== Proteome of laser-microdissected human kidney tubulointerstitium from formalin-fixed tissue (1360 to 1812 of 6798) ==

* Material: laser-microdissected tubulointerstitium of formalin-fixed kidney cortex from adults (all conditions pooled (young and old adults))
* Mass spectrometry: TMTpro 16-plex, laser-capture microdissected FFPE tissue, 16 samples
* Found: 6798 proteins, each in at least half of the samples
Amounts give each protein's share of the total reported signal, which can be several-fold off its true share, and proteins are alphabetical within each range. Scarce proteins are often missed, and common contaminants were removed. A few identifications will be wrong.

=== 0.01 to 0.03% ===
* A1BG
* AAK1
* AARS2
* ABCC2
* ABCC4
* ABCC6
* ABCF1
* ACAT2
* ACOT7
* ACOX3
* ACSL4
* ADAM10
* ADHFE1
* ADIRF
* ADK
* ADSL
* ADSS1
* ADSS2
* AGK
* AGO1
* AHSA1
* AIF1L
* AKR1C1
* AMT
* ANP32E
* ANXA13
* AP3M1
* API5
* APMAP
* APOA2
* APPL1
* ARFGEF1
* ARHGAP18
* ARHGAP35
* ARHGEF10L
* ARHGEF12
* ARL3
* ASMTL
* ASPDH
* ASPH
* ASPSCR1
* ASRGL1
* ATAD1
* ATP13A1
* ATP2B4
* ATP5ME
* ATP5MG
* ATP5MK
* ATP6V0A4
* ATP6V1B1
* ATP6V1G1
* ATPAF1
* BAG3
* BAG6
* BASP1
* BCAT2
* C1R
* C8A
* C8B
* CACNA2D1
* CALU
* CAMK2D
* CAPN5
* CAPZA1
* CARMIL1
* CARS2
* CAV1
* CAVIN1
* CCAR1
* CCDC6
* CCDC93
* CDH1
* CFL2
* CHID1
* CIRBP
* CLASP1
* CLPTM1
* CLTA
* CMAS
* CNN2
* CNOT1
* COA3
* COASY
* COPS3
* COPS4
* COQ8A
* COQ9
* CORO1A
* CRYAA
* CSRP2
* CTSZ
* CUL1
* CYP20A1
* D2HGDH
* DBN1
* DCTN4
* DDI2
* DDX23
* DECR2
* DHRS1
* DHX30
* DNAJA2
* DNAJB1
* DNAJC8
* DOCK7
* DPP7
* DPYD
* DPYSL3
* EHD3
* EIF3H
* EIF3I
* EIF3L
* EIF4A3
* EIF4H
* ELAVL1
* ELOB
* EMD
* EML1
* EML2
* ENDOD1
* ENOSF1
* ENPP6
* EPN1
* EPS8
* ERAP1
* ERBIN
* ERC1
* ERP44
* ESYT2
* ETF1
* ETHE1
* EXOC8
* FAAH
* FAHD2A/FAHD2B
* FAM151A
* FAM98B
* FARSA
* FCSK
* FDX1
* FHL1
* FHL2
* FKBP2
* FKBP5
* FMO5
* GALK2
* GAMT
* GAPVD1
* GBF1
* GCLC
* GCSH
* GFM2
* GFUS
* GHITM
* GLYR1
* GM2A
* GMPS
* GNA13
* GNAS
* GOLGA2
* GOLGA3
* GRIPAP1
* GRSF1
* HBG2
* HDAC6
* HDHD5
* HEATR5B
* HEBP1
* HEXA
* HGS
* HIP1
* HNRNPH3
* HPRT1
* HS1BP3
* HSD17B11
* HSD17B8
* IBA57
* IDE
* IMPDH2
* IST1
* ITIH5
* IYD
* KBTBD11
* KCTD12
* KHDRBS1
* LACTB
* LANCL1
* LARP1
* LGMN
* LIMCH1
* LIMS1
* LMAN2
* LRPAP1
* LTBP1
* LYPLAL1
* LYZ
* MACROD1
* MACROH2A2
* MAN2B1
* MAP1S
* MAP2K2
* MAP7
* ME3
* MFN2
* MGST1
* MIA2
* MMAA
* MOGS
* MOV10
* MPC2
* MRPL11
* MRPL44
* MRPS22
* MRPS34
* MRPS5
* MRPS9
* MSRA
* MTA2
* MTAP
* MTHFS
* MTX1
* MYG1
* MYH1
* MYL9
* MYO5B
* NAA15
* NADK2
* NAGA
* NAGK
* NAP1L1
* NAP1L4
* NAPSA
* NAXD
* NBAS
* NDRG2
* NDUFA11
* NDUFA12
* NDUFA8
* NDUFB5
* NDUFB8
* NDUFS5
* NDUFS7
* NEDD4L
* NIPSNAP2
* NIPSNAP3A
* NLN
* NME3
* NOMO2/NOMO3
* NOP58
* NPLOC4
* NPNT
* NSUN2
* NUP155
* NUP205
* OCIAD1
* OGT
* OLFML1
* OSBPL8
* PALS2
* PAPSS2
* PARD3
* PARP4
* PBXIP1
* PCNA
* PDE12
* PDLIM7
* PDS5A
* PDS5B
* PECR
* PGK2
* PGM5
* PHLDB1
* PHPT1
* PITPNA
* PKN2
* PLCD1
* PML
* PMPCB
* PNPO
* POLDIP2
* POLR2B
* PPCS
* PPIF
* PPME1
* PPP1R21
* PPP5C
* PRKAB1
* PRKCA
* PRMT5
* PRPF31
* PRPF40A
* PSIP1
* PSMA3
* PSMA4
* PSMB5
* PSMB7
* PTGES3
* PTMA
* PTPN11
* PTPRD
* PXN
* QNG1
* RAB18
* RAB1B
* RAB21
* RAB3GAP2
* RABGGTA
* RALB
* RAP1B/RAP1BL
* RBBP4
* RBM25
* RBM39
* RCN1
* RECQL
* RENBP
* RNASET2
* ROCK2
* RPL12
* RPL14
* RPL18A
* RPL24
* RPL34
* RPL8
* RPS10/RPS10P5
* RPS12
* RPS13
* RPS17
* RPS18
* RPS19
* RPS6KA1
* RPS7
* RPS9
* RRAS2
* RTRAF
* RUFY1
* S100A11
* S100A9
* SAE1
* SAFB2
* SARNP
* SART1
* SART3
* SAT2
* SCARB2
* SCCPDH
* SEC23A
* SEC23IP
* SERPINA4
* SERPING1
* SET/SETSIP
* SETD3
* SHTN1
* SIAE
* SKP1
* SLC22A6
* SLC25A1
* SLC25A10
* SLC25A4
* SLC44A2
* SLC5A1
* SLC5A10
* SLC5A12
* SLC5A2
* SLCO4C1
* SMARCA2
* SMARCA5
* SMARCC2
* SMIM24
* SMTN
* SMU1
* SNRPD3
* SNX1
* SNX17
* SNX3
* SNX4
* SNX9
* SOD1
* SON
* SORBS3
* SORL1
* SRI
* SRP54
* SRP68
* STAT5B
* STAU1
* STXBP3
* SUGT1
* SUN2
* SUPT16H
* SUPT5H
* SURF4
* SUSD2
* SYMPK
* SYNM
* SYNPO
* SYNPO2
* SYNRG
* TAF15
* TBCE
* TBRG4
* TCOF1
* TES
* TFG
* TGFB1I1
* THSD4
* THUMPD1
* TIMM50
* TIMM8A
* TMED10
* TMEM43
* TMSB4X
* TMT1B
* TNS2
* TNS3
* TOMM22
* TOP1
* TP53I3
* TPD52
* TPM3
* TREH
* TRIM25
* TRIP11
* TRMT10C
* TSG101
* TSN
* TUBB2A
* TUBGCP2
* TXN2
* TXNDC17
* TXNDC5
* TXNRD1
* U2AF2
* UBA2
* UBAP2L
* UBE2L3/UBE2L5
* UBE4A
* UBQLN1
* UGT2A3
* UMPS
* UPB1
* UQCRQ
* USP24
* USP47
* VAC14
* VPS36
* VPS50
* WDR11
* XPNPEP3
* YWHAH
* ZC3H15
* ZC3HAV1
* ZNF638
* ZYX
* ZZEF1